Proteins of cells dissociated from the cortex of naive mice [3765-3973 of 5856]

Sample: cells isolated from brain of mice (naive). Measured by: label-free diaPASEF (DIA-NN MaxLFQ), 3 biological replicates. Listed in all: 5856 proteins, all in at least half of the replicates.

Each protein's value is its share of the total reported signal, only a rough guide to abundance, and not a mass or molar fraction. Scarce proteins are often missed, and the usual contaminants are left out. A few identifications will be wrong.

Cdh4: 26 ppm; Aspscr1: 26 ppm; Phospho1: 26 ppm; Jak3: 26 ppm; Tmem119: 26 ppm, found in 2 of 3; Lmtk2: 26 ppm; Ephx2: 26 ppm; Ubl3: 26 ppm; Sdhaf2: 26 ppm; Trappc11: 26 ppm; Hhatl: 26 ppm; Tmem201: 26 ppm.
Nkiras1: 26 ppm; Ppih: 26 ppm; Nav1: 26 ppm; Phf5a: 26 ppm; Nono: 26 ppm; Adgre1: 26 ppm, found in 2 of 3; Arhgap33: 26 ppm; Dcps: 26 ppm; Nt5e: 26 ppm; Znrd2: 26 ppm; Wwc1: 26 ppm; Bag2: 26 ppm.
Nxf1: 26 ppm; Kcmf1: 26 ppm; Gcn1: 26 ppm; Mrps7: 26 ppm; Aimp1: 26 ppm; Rab22a: 26 ppm; Sub1: 26 ppm; Cyp51a1: 26 ppm; Iscu: 26 ppm; Qars1: 26 ppm; Ilk: 25 ppm; Nup107: 25 ppm.
Pmvk: 25 ppm; Arpin: 25 ppm; Ndufaf1: 25 ppm; Ptprt: 25 ppm; Reps1: 25 ppm; Gfpt1: 25 ppm; Reps2: 25 ppm; Cspg4: 25 ppm; Sun1: 25 ppm; Naa10: 25 ppm; Nhlrc2: 25 ppm; Gtf2i: 25 ppm.
Hnrnpa0: 25 ppm; Pabpc4: 25 ppm; Mark4: 25 ppm; Lysmd2: 25 ppm; Mrrf: 25 ppm; Abcc8: 25 ppm; Bbox1: 25 ppm; Gpc4: 25 ppm; Chid1: 25 ppm; Slc38a1: 25 ppm; Fsd1l: 25 ppm; Grsf1: 25 ppm.
Dhdh: 25 ppm; Sema4d: 25 ppm; Mrpl53: 25 ppm; Pcf11: 25 ppm, found in 2 of 3; P33monox: 25 ppm; Igsf9b: 25 ppm; Nalf1: 25 ppm, found in 2 of 3; Mrpl2: 25 ppm; Elp2: 25 ppm; Nudt4: 25 ppm; Drg1: 25 ppm; Bcar1: 25 ppm.
Nek7: 25 ppm; Inpp5b: 25 ppm; Bcap29: 25 ppm; Clptm1: 25 ppm; Abhd14b: 25 ppm; Cryzl2: 25 ppm; Tamm41: 25 ppm; Pcp4l1: 25 ppm; Tbrg4: 25 ppm; Ip6k1: 25 ppm; Csnk1g1: 25 ppm; Yars2: 25 ppm.
Mtres1: 25 ppm; Dcun1d2: 25 ppm; Fa2h: 25 ppm; Cmbl: 25 ppm; Rftn2: 25 ppm; Mrps15: 25 ppm; Nudt5: 25 ppm; Slc4a7: 25 ppm; Smarcb1: 25 ppm; Pcsk2: 25 ppm; Znf516: 25 ppm; Sun2: 25 ppm.
Hscb: 25 ppm; Dip2c: 25 ppm; Chd4: 25 ppm; Uck1: 25 ppm; Coq7: 25 ppm; Lmbrd2: 25 ppm; Purg: 25 ppm; Stmn3: 24 ppm; Evi5l: 24 ppm; Rpl36: 24 ppm; Ctsa: 24 ppm; Ciao1: 24 ppm.
Abcf2: 24 ppm; Tnrc18: 24 ppm; Col11a2: 24 ppm; Sirt5: 24 ppm; Acot2: 24 ppm; Plch1: 24 ppm; Ano10: 24 ppm; Yes1: 24 ppm, found in 2 of 3; Scrib: 24 ppm; Slc2a13: 24 ppm; Ptp4a1: 24 ppm; Gorasp2: 24 ppm.
Rtl8b: 24 ppm; Oxsm: 24 ppm; Tomm40l: 24 ppm; Cldn12: 24 ppm; Jph4: 24 ppm; Ranbp3: 24 ppm; Abcb1b/Abcb1a: 24 ppm; Pacsin3: 24 ppm; Fam234a: 24 ppm; Q8C3W1 (Uncharacterized protein C1orf198 homolog): 24 ppm; Tbc1d13: 24 ppm; Ralbp1: 24 ppm.
Rcn1: 24 ppm; Lrrc40: 24 ppm; Atg2b: 24 ppm; Iba57: 24 ppm; Tars3: 24 ppm; Llgl1: 24 ppm; Plxna3: 24 ppm; Rnf141: 24 ppm; Srsf10: 24 ppm; Polr2b: 24 ppm; Washc5: 24 ppm; Cope: 24 ppm.
Cnn3: 24 ppm; Poglut1: 24 ppm; Grid1: 24 ppm; Plcd1: 24 ppm; Gpt2: 24 ppm; Psmg2: 24 ppm, found in 2 of 3; Folh1: 24 ppm; Hspg2: 24 ppm; Ecpas: 24 ppm; Cx3cl1: 24 ppm; Fxr1: 24 ppm; Bag5: 24 ppm.
Ilf3: 24 ppm, found in 2 of 3; Kcna5: 24 ppm; Ccdc171: 24 ppm; Nup214: 24 ppm; Lsm8: 24 ppm; Stat3: 24 ppm; Sf3a3: 24 ppm; Fmnl2: 24 ppm; Nqo1: 24 ppm, found in 2 of 3; Mrpl41: 24 ppm; Chchd2: 24 ppm; Gosr2: 24 ppm.
Plp2: 24 ppm; Ddc: 24 ppm; Ssb: 24 ppm; Nav3: 24 ppm; Fkbp1b: 24 ppm; Plppr3: 24 ppm; Nmt1: 24 ppm; U2af1: 24 ppm, found in 2 of 3; Tkfc: 24 ppm; Dus3l: 24 ppm; Srp54: 24 ppm; Glb1: 24 ppm.
Mrpl24: 24 ppm; Tbcel: 24 ppm; Klhl40: 24 ppm; Rtn4r: 24 ppm; Skic3: 23 ppm; Wdr45b: 23 ppm; Pitpnm3: 23 ppm; Hs1bp3: 23 ppm; Ctps1: 23 ppm; H1f10: 23 ppm; Shisa6: 23 ppm; Mcts2/Mcts1: 23 ppm.
Fah: 23 ppm; Ddhd2: 23 ppm; Megf9: 23 ppm; Dis3l2: 23 ppm; Smpd2: 23 ppm; Pla2g15: 23 ppm; Dok3: 23 ppm, found in 2 of 3; Mast1: 23 ppm; Nup43: 23 ppm; Mrpl18: 23 ppm; Mdga2: 23 ppm; Fkbp9: 23 ppm.
Kcnab1: 23 ppm; Lrrc20: 23 ppm; Gpc6: 23 ppm; Eif2b5: 23 ppm; Cxadr: 23 ppm.